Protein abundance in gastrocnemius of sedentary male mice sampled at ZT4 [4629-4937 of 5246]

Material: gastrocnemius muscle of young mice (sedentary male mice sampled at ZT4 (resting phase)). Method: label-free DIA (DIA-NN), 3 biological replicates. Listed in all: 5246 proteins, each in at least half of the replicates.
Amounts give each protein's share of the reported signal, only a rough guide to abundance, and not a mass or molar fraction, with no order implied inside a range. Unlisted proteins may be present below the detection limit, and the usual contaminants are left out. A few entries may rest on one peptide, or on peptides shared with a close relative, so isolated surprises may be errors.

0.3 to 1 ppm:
Uncharacterized protein (1810030O07Rik); RIKEN cDNA 2700097O09 gene (2700097O09Rik); RIKEN cDNA 2900026A02 gene (2900026A02Rik); Protein Njmu-R1 (5730455P16Rik); Acetoacetyl-CoA synthetase (Aacs); ATP-binding cassette sub-family A member 7 (Abca7); Acyl-coenzyme A thioesterase 8 (Acot8); A-kinase anchor protein 6 (Akap6); A-kinase anchor protein 8 (Akap8); Fructose-bisphosphate aldolase C (Aldoc); Alpha-protein kinase 2 (Alpk2); Mineralization regulator ANKH (Ankh); Ankyrin repeat domain-containing protein 13A (Ankrd13a); Aquaporin-7 (Aqp7); Rho guanine nucleotide exchange factor 2 (Arhgef2).
AT-rich interactive domain-containing protein 1A (Arid1a); Arkadia 2 isoform N1 (Ark2n); Activating signal cointegrator 1 complex subunit 2 (Ascc2); Beta-1,4-galactosyltransferase 7 (B4galt7); Brain acid soluble protein 1 (Basp1); Protein bicaudal D homolog 2 (Bicd2); BCL2/adenovirus E1B 19 kDa protein-interacting protein 2 (Bnip2/Atcay); BLOC-1-related complex subunit 8 (Borcs8); BRCA1-associated protein (Brap); BTB/POZ domain-containing protein 1 (Btbd1); Complement C1s-1 subcomponent (C1s1); C4b-binding protein (C4bpa); Cell adhesion molecule 4 (Cadm4); CD82 antigen (Cd82); Cyclin-dependent kinase 11B (Cdk11b).
Cyclin-dependent kinase 4 (Cdk4); Cyclin-dependent kinase 9 (Cdk9); CDKN2A-interacting protein (Cdkn2aip); CCAAT/enhancer-binding protein zeta (Cebpz); Centrosomal protein of 68 kDa (Cep68); Centrin-2 (Cetn2); Properdin (Cfp); CGG triplet repeat-binding protein 1 (Cggbp1); Chondroadherin (Chad); Cytosolic iron-sulfur assembly component 2B (Ciao2b); H(+)/Cl(-) exchange transporter 7 (Clcn7); Conserved oligomeric Golgi complex subunit 1 (Cog1); Conserved oligomeric Golgi complex subunit 4 (Cog4); Conserved oligomeric Golgi complex subunit 5 (Cog5); COMM domain-containing protein 6 (Commd6).
Coronin-2B (Coro2b); Carboxypeptidase N catalytic chain (Cpn1); Protein disulfide isomerase Creld2 (Creld2); CREB-regulated transcription coactivator 1 (Crtc1); Casein kinase I isoform delta (Csnk1d); Cleavage stimulation factor subunit 2 (Cstf2); CTP synthase 2 (Ctps2); Cytoplasmic tRNA 2-thiolation protein 1 (Ctu1); NADPH oxidase 2 (Cybb); Cytochrome P450 2E1 (Cyp2e1); Lanosterol 14-alpha demethylase (Cyp51a1); RNA helicase (Ddx19b); Derlin-2 (Derl2); Decreased expression in renal and prostate cancer protein (Derpc); Diacylglycerol kinase alpha (Dgka).
DmX-like protein 1 (Dmxl1); DnaJ homolog subfamily C member 27 (Dnajc27); Dedicator of cytokinesis protein 1 (Dock1); Deoxyuridine 5'-triphosphate nucleotidohydrolase (Dut); Segment polarity protein dishevelled homolog DVL-1 (Dvl1); Endothelin-converting enzyme 1 (Ece1); Extracellular matrix protein 1 (Ecm1); Ephrin-B1 (Efnb1); Eukaryotic translation initiation factor 4E type 2 (Eif4e2); EARP and GARP complex-interacting protein 1 (Eipr1); Elongator complex protein 2 (Elp2); Elongator complex protein 5 (Elp5); EMILIN-2 (Emilin2); Ectonucleoside triphosphate diphosphohydrolase 5 (Entpd5); GTPase Era, mitochondrial (Eral1).
Endoplasmic reticulum lectin 1 (Erlec1); Exocyst complex component 6B (Exoc6b); Exosome complex component RRP41 (Exosc4); Exosome complex component RRP46 (Exosc5); Eyes absent homolog (Eya4); Protein FAM185A (Fam185a); F-box/LRR-repeat protein 4 (Fbxl4); Fermitin family homolog 3 (Fermt3); FGGY carbohydrate kinase domain-containing protein (Fggy); FK506-binding protein 15 (Fkbp15); GRB2-associated-binding protein 1 (Gab1); GA-binding protein alpha chain (Gabpa); Guided entry of tail-anchored proteins factor 1 (Get1); ADP-ribosylation factor-binding protein GGA2 (Gga2); Golgi-associated plant pathogenesis-related protein 1 (Glipr2).
Glycolipid transfer protein (Gltp); Predicted gene, 49368 (Gm49368); GDP-mannose 4,6 dehydratase (Gmds); Guanine nucleotide-binding protein-like 3 (Gnl3); GTP-binding protein 8 (Gtpbp8); MHC class Ib antigen Qa-1c (H2-T23); Histone deacetylase 1 (Hdac1); Histone deacetylase 4 (Hdac4); Hexosaminidase D (Hexd); Protein HGH1 homolog (Hgh1); Huntingtin-interacting protein 1-related protein (Hip1r); 3-keto-steroid reductase/17-beta-hydroxysteroid dehydrogenase 7 (Hsd17b7); Heat shock 70 kDa protein 13 (Hspa13); Immunoglobulin kappa chain variable 8-27 (Igkv8-27); IKBKB interacting protein (Ikbip).
Interleukin-6 receptor subunit beta (Il6st); Importin-13 (Ipo13); Integrin beta-5 (Itgb5); Kinesin-like protein KIF21A (Kif21a); Importin subunit alpha-1 (Kpna2); EKC/KEOPS complex subunit Lage3 (Lage3); DNA ligase 3 (Lig3); Lysosomal acid lipase/cholesteryl ester hydrolase (Lipa); Lipase maturation factor 1 (Lmf1); Lon protease homolog 2, peroxisomal (Lonp2); Volume-regulated anion channel subunit LRRC8C (Lrrc8c); Protein LSM14 homolog A (Lsm14a); Luc7-like protein 3 (Luc7l3); Aminopeptidase (Lvrn); Lymphocyte antigen 6E (Ly6e).
Lysophospholipase-like protein 1 (Lyplal1); Mitogen-activated protein kinase kinase kinase 7 (Map3k7); MAP3K7 C-terminal-like protein (Map3k7cl); Methyl-CpG-binding domain protein 2 (Mbd2); Major facilitator superfamily domain-containing protein 10 (Mfsd10); Mitochondrial dynamics protein MID51 (Mief1); Ubiquitin carboxyl-terminal hydrolase MINDY-2 (Mindy2); Multimerin-2 (Mmrn2); Myeloid cell nuclear differentiation antigen-like protein (Mndal); rRNA methyltransferase 1, mitochondrial (Mrm1); Large ribosomal subunit protein bL35m (Mrpl35); Large ribosomal subunit protein mL42 (Mrpl42); mRNA turnover protein 4 homolog (Mrto4); Myotubularin-related protein 10 (Mtmr10); Phosphatidylinositol-3,5-bisphosphate 3-phosphatase MTMR3 (Mtmr3).
5-taurinomethyluridine-[tRNA] synthase subunit MTO1, mitochondrial (Mto1); Peptide chain release factor 1-like, mitochondrial (Mtrf1l); Muscle, skeletal receptor tyrosine-protein kinase (Musk); E3 ubiquitin-protein ligase MYCBP2 (Mycbp2); Myc target protein 1 (Myct1); Myosin-6 (Myh6); Alpha-N-acetylglucosaminidase (Naglu); RNA cytidine acetyltransferase (Nat10); Nuclear receptor coactivator 5 (Ncoa5); N-myc-interactor (Nmi); Nicotinamide/nicotinic acid mononucleotide adenylyltransferase 1 (Nmnat1); Nucleolar protein 16 (Nop16); Nurim (Nrm); Cytosolic purine 5'-nucleotidase (Nt5c2); Protein N-terminal asparagine amidohydrolase (Ntan1).
Nucleoporin NUP188 (Nup188); Protein PAT1 homolog 1 (Patl1); Proline-, glutamic acid- and leucine-rich protein 1 (Pelp1); Peroxisomal biogenesis factor 3 (Pex3); Phosphoribosylformylglycinamidine synthase (Pfas); N-acetylmuramoyl-L-alanine amidase (Pglyrp2); Phosphatidylinositol N-acetylglucosaminyltransferase subunit P (Pigp); Phosphatidylinositol 4,5-bisphosphate 3-kinase catalytic subunit alpha isoform (Pik3ca); Phosphoinositide 3-kinase regulatory subunit 4 (Pik3r4); PITH domain-containing protein 1 (Pithd1); Cytoplasmic phosphatidylinositol transfer protein 1 (Pitpnc1); Plasmolipin (Pllp); Phospholipid transfer protein (Pltp); Calcium/calmodulin-dependent protein kinase type 1B (Pnck); Podocan (Podn).
Protein O-glucosyltransferase 3 (Poglut3); DNA-directed RNA polymerases I, II, and III subunit RPABC1 (Polr2e); Proteasome maturation protein (Pomp); Protein phosphatase 1J (Ppm1j); Protein phosphatase 1 regulatory subunit 14A (Ppp1r14a); Serine/threonine-protein phosphatase 2B catalytic subunit gamma isoform (Ppp3cc); Serine/threonine-protein phosphatase 4 regulatory subunit 3A (Ppp4r3a); Lysosomal Pro-X carboxypeptidase (Prcp); PSME3-interacting protein (Psme3ip1); Prostaglandin F2 receptor negative regulator (Ptgfrn); Rab-like protein 6 (Rabl6); Ral GTPase activating protein, alpha subunit 1 (Ralgapa1); Ras-related protein Rap-2b (Rap2b); RanBP-type and C3HC4-type zinc finger-containing protein 1 (Rbck1); RNA-binding protein 12 (Rbm12).
Splicing factor 45 (Rbm17); Reticulocalbin-1 (Rcn1); Ral guanine nucleotide dissociation stimulator-like 2 (Rgl2); E3 ubiquitin-protein ligase RNF185 (Rnf185); E3 ubiquitin-protein ligase RNF25 (Rnf25); E3 ubiquitin-protein ligase RNF31 (Rnf31); GTP-binding protein RAD (Rrad); RRP12-like protein (Rrp12); RUS family member 1 (Rusf1); Retinoic acid receptor RXR-alpha (Rxra); Protein S100-A16 (S100a16); Protein SAAL1 (Saal1); Scavenger receptor class B member 1 (Scarb1); Secernin-1 (Scrn1); Protein transport protein Sec23B (Sec23b).
Septin-10 (Septin10); Splicing factor 3B subunit 5 (Sf3b5); Vesicle transport protein SFT2B (Sft2d2); Sideroflexin-1 (Sfxn1); SH3 and multiple ankyrin repeat domains protein 3 (Shank3); Signal-induced proliferation-associated protein 1 (Sipa1); Solute carrier family 12 member 4 (Slc12a4); Mitochondrial adenyl nucleotide antiporter SLC25A25 (Slc25a25); Mitochondrial S-adenosylmethionine carrier protein (Slc25a26); Solute carrier family 25 member 36 (Slc25a36); Large neutral amino acids transporter small subunit 3 (Slc43a1); Sodium/hydrogen exchanger 2 (Slc9a2); SWI/SNF-related matrix-associated actin-dependent regulator of chromatin subfamily D member 3 (Smarcd3); Structural maintenance of chromosomes flexible hinge domain-containing protein 1 (Smchd1); Acid sphingomyelinase-like phosphodiesterase 3b (Smpdl3b).
Histone-lysine N-methyltransferase SMYD3 (Smyd3); U2 small nuclear ribonucleoprotein B'' (Snrpb2); Sorting nexin-14 (Snx14); Signal transducing adapter molecule 2 (Stam2); Syntaxin-5 (Stx5); Syntaxin-binding protein 2 (Stxbp2); RISC-loading complex subunit TARBP2 (Tarbp2); TBC1 domain family member 7 (Tbc1d7); Transducin beta-like protein 3 (Tbl3); Transcobalamin-2 (Tcn2); T-complex protein 11-like protein 1 (Tcp11l1); T-complex protein 11-like protein 2 (Tcp11l2); Testis-expressed protein 2 (Tex2); Transforming growth factor beta-2 proprotein (Tgfb2); Probable tRNA(His) guanylyltransferase (Thg1l).
Metalloproteinase inhibitor 3 (Timp3); Transmembrane emp24 domain-containing protein 3 (Tmed3); Transmembrane protein 160 (Tmem160); Transmembrane protein 222 (Tmem222); Transmembrane protein 245 (Tmem245); Transmembrane protein 50B (Tmem50b); Mechanosensitive cation channel TMEM63B (Tmem63b); Transmembrane protein 88 (Tmem88); Transmembrane protein 9B (Tmem9b); Tumor necrosis factor alpha-induced protein 2 (Tnfaip2); Tryptase beta-2 (Tpsb2); Transformer-2 protein homolog alpha (Tra2a); Tumor necrosis factor receptor type 1-associated DEATH domain protein (Tradd); tRNA (guanine(26)-N(2))-dimethyltransferase (Trmt1); TSC22 domain family protein 2 (Tsc22d2).
tRNA-splicing endonuclease subunit SEN15 (Tsen15); Tetratricopeptide repeat protein 7B (Ttc7b); Alpha-taxilin (Txlna); Ubiquitin-conjugating enzyme E2 variant 3 (Uevld); Protein unc-119 homolog B (Unc119b); Ubiquitin carboxyl-terminal hydrolase 39 (Usp39); WASH complex subunit 2 (Washc2); Ribosome biogenesis protein WDR12 (Wdr12); WD repeat-containing protein 13 (Wdr13); WD repeat-containing protein 18 (Wdr18); Exportin-T (Xpot); Protein YIF1A (Yif1a); AN1-type zinc finger protein 6 (Zfand6); Zinc finger RNA-binding protein (Zfr); E3 ubiquitin-protein ligase ZNRF2 (Znrf2).

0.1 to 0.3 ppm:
Anti-dectin-1 15E2 light chain (A0A097PUD0); All-trans-retinol dehydrogenase [NAD(+)] ADH7 (Adh7); Amyloid-beta A4 precursor protein-binding family A member 3 (Apba3); Ankyrin repeat and SOCS box protein 12 (Asb12); CDK2-associated and cullin domain-containing protein 1 (Cacul1); Cell division cycle protein 23 homolog (Cdc23); Cilia- and flagella-associated protein 36 (Cfap36); Craniofacial development protein 1 (Cfdp1); Cleavage and polyadenylation specificity factor subunit 2 (Cpsf2); CYFIP-related Rac1 interactor A (Cyria); Diacylglycerol kinase epsilon (Dgke); Probable rRNA-processing protein EBP2 (Ebna1bp2); Protein enabled homolog (Enah); Exosome complex exonuclease RRP42 (Exosc7); F-box/LRR-repeat protein 15 (Fbxl15); F-BAR domain only protein 2 (Fcho2); Polyphosphoinositide phosphatase (Fig4); Folliculin (Flcn).
Guanylate cyclase soluble subunit alpha-2 (Gucy1a2); Glycophorin-C (Gypc); HEAT repeat-containing protein 6 (Heatr6); Heparan sulfate 2-O-sulfotransferase 1 (Hs2st1); LETM1 domain-containing protein 1 (Letmd1); Metallothionein-1 (Mt1); Phosphatidylinositol-3,5-bisphosphate 3-phosphatase MTMR6 (Mtmr6); Matrix-remodeling-associated protein 7 (Mxra7); Uridine diphosphate glucose pyrophosphatase NUDT14 (Nudt14); ADP-sugar pyrophosphatase (Nudt5); Bifunctional 3'-phosphoadenosine 5'-phosphosulfate synthase 2 (Papss2); Pleckstrin homology domain-containing family A member 1 (Plekha1); Tyrosine-protein phosphatase non-receptor type 21 (Ptpn21); Securin (Pttg1); Rabenosyn-5 (Rbsn); Rho-related GTP-binding protein RhoQ (Rhoq); Ring finger protein 113A2 (Rnf113a2); Ribosomal protein S6 kinase delta-1 (Rps6kc1).
Lathosterol oxidase (Sc5d); N-lysine methyltransferase SETD6 (Setd6); Sorting nexin-15 (Snx15); Son of sevenless homolog 1 (Sos1); Syntaxin-6 (Stx6); Mitochondrial import inner membrane translocase subunit Tim10 B (Timm10b); Tight junction-associated protein 1 (Tjap1); Membralin (Tmem259); Mechanosensitive cation channel TMEM63A (Tmem63a); tRNA (guanine(37)-N(1))-methyltransferase (Trmt5); Tetraspanin-7 (Tspan7); Tubulin beta-2B chain (Tubb2b); Thioredoxin-like protein 4A (Txnl4a); Ubiquitin-associated domain-containing protein 2 (Ubac2); Ubiquitin-associated protein 1 (Ubap1); Ubiquitin carboxyl-terminal hydrolase 38 (Usp38); Integrator complex assembly factor WDR73 (Wdr73); Zinc finger protein 512 (Znf512).